# C-X-C motif chemokine (PPBP) in Bos taurus

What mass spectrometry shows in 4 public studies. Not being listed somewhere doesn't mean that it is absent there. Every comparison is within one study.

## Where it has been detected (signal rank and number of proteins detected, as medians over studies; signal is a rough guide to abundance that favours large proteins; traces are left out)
* endometrial epithelial cells — no. 540 of 1700 (1 study)
* myoblasts — no. 930 of 4800 (1 study)
* granulosa cells — no. 1700 of 4100 (1 study)

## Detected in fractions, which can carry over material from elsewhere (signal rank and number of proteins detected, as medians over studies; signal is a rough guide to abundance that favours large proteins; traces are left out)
* blood serum, filter-retained particles — no. 100 of 1100 (1 study)